HMGB10 – High mobility group B protein 10, Arabidopsis thaliana

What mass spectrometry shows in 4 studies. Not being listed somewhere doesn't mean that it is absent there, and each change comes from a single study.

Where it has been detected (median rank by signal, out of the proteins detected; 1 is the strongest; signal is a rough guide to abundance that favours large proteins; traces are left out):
seed; #4500 of 7800 (1 study)
whole plant; #5500 of 10000 (1 study)

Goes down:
lon1-1 mutant vs wild type Col-0 [8-day-old dark-grown seedlings of Arabidopsis thaliana]: 2.1-fold (n=3)

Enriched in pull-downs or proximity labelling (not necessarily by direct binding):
CHR4 pull-down vs YFP alone [GFP-trap pull-downs from nuclei of Arabidopsis thaliana shoot tissue]: 7.4-fold (n=3)